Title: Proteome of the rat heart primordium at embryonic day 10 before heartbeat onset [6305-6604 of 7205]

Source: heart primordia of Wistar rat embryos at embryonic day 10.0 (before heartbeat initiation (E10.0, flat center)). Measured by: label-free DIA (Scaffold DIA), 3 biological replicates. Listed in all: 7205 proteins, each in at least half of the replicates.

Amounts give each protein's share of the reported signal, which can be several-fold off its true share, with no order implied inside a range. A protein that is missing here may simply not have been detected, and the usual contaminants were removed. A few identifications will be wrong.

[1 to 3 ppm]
- A0A0G2JZE1, Death domain-containing protein
- A0A0G2K4D5, Uncharacterized protein
- AABR07013425.1
- AABR07018132.1
- AABR07055527.1
- Abcd1
- Acot13
- Acyp2
- Aftph
- Ahsp
- Aifm2
- Akr1b7
- Akt3
- Alkbh3
- Ankrd52
- Anlnl1
- Aqp5
- Arfrp1
- Arhgap11a
- Arhgef10l
- Arhgef26
- Arid4a
- Atf2
- Atg13
- Bbs2
- Bcl2l1
- Bdp1
- Bmp2k
- Bmp7
- Bnip2
- Brpf1
- Btd
- Btg1
- Cacnb2
- Cacnb3
- Cadps
- Calb2
- Car7
- Castor2
- Cbfa2t2
- Ccdc92
- Ccnd2
- Cdc7
- Cdh6
- Cdk14
- Cend1
- Cenpo
- Cep164
- Cep63
- Cers5
- Chfr
- Clmn
- Cnnm2
- Coq4
- Coro2b
- Cox20
- Cpt1b
- Cramp1
- Crls1
- Cspg4
- Ctu1
- Cyfip2
- Dhrs7
- Dhx34
- Dnaaf2
- Dnmt3l
- Dock4
- Dpt
- Dstyk
- Eng
- Exoc6
- F13a1
- Fbxl20
- Fbxo38
- Fchsd1
- Fdx2
- Fgfr1op2
- Fgfr3
- Fig4
- Flt1
- Fndc3c1
- Foxk2
- Fzd5
- Fzd7
- Galns
- Gata6
- Gmcl1
- Gnptab
- Gpcpd1
- Grpel2
- Gstm4
- Hand1
- Has2
- Hps6
- Ica1
- Id3
- Ifit1bl
- Igdcc3
- Ighv3-72l1
- Il17rd
- Ing5
- Ino80c
- Inpp1
- Jmjd4
- Klhl2
- Klhl7
- Lamtor3
- Lcat
- Lcmt2
- Lgalsl
- Lmtk2
- LOC100912399
- Loxl1
- Lrig1
- Lrig3
- Lrrc42
- Lrrc58
- Lrrc8c
- Lsm11
- Lztr1
- Mapkapk3
- Marchf6
- Mastl
- Mbl2
- Mcur1
- Mdm4
- Med25
- Mef2d
- Mex3b
- Mindy1
- Mindy4
- Mink1
- Mob3a
- Mospd1
- Mplkip
- Mroh1
- Msl3
- Mthfsd
- Mtpn
- Mysm1
- Nap1l5
- Nat2
- Ncald
- Nek6
- Nfatc2ip
- Nfil3
- Nlk
- Nop10
- Nova1
- Nprl3
- Nuak1
- Ofd1
- Olfml2a
- Osbpl3
- Osbpl6
- P80349, Fuctinin-3
- Pacc1
- Pam
- Pank1
- Pard3b
- Pax3
- Pbxip1
- Pde4dip
- Pex11b
- Phf21a
- Piezo1
- Pik3c2b
- Pik3ca
- Pla2g4a
- Plcb4
- Plek
- Plekhg1
- Plekhm2
- Pomt1
- Ppl
- Ppp1r37
- Ppp2r3b
- Prkaca
- Prrg3
- Psmd10
- Ptgs2
- Ptp4a1
- Ptprs
- Rab3ip
- Rad51b
- Rasgrp2
- Rassf8
- Rbl1
- Rbm18
- Rbms1
- Rc3h2
- Rdh14
- Resf1
- Rfesd
- RGD1304728
- RGD1311575
- Ric1
- Rin3
- Rmdn1
- Rmi1
- Rp2
- Rps20
- Rps6kb2
- Rreb1
- Rrp36
- S100pbp
- Sdsl
- Sh3rf1
- Sidt2
- Sipa1
- Sirt3
- Slc25a15
- Slc25a33
- Slc25a37
- Slc35f6
- Slc6a6
- Smug1
- Snapc4
- Soat1
- Soat2
- Sod3
- Sord
- Spint2
- Spop
- Srebf2
- St8sia3
- Stk11
- Stk16
- Stx16
- Stx2
- Stx3
- Sumf1
- Taco1
- Tanc2
- Taz
- Tbc1d20
- Tbx3
- Tfe3
- Tfpi
- Them4
- Thumpd1
- Timmdc1
- Tm2d2
- Tmem161a
- Tmem186
- Tmem237
- Tnfaip2
- Tpp1
- Traf3ip1
- Trmt44
- Tsc22d1
- Tsen15
- Tspan8
- Tubgcp6
- Ubash3b
- Usp46
- Usp54
- Vcam1
- Vps26c
- Vwa8
- Wnt5a
- Yif1a
- Zbtb33
- Zcchc2
- Zdhhc5
- Zer1
- Zfp105
- Zfp11
- Zfp131
- Zfp446
- Zfp647
- Zfp958
- Znf148
- Znf354b
- Znf518a
- Zrsr2

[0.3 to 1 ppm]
- Ankrd44
- Btbd9
- Cd48
- Cep112
- Cspp1
- Dennd5b
- Dhrs13
- Efemp1
- Eif4ebp2
- Gpm6a
- Ift43
- Ing1
- Ino80
- Msrb3
- Nek4
- Nfat5
- Pusl1
- Scly
- Taf1c
- Ticrr
- Tk2
- Usp6nl
- Zbtb21
- Zfp496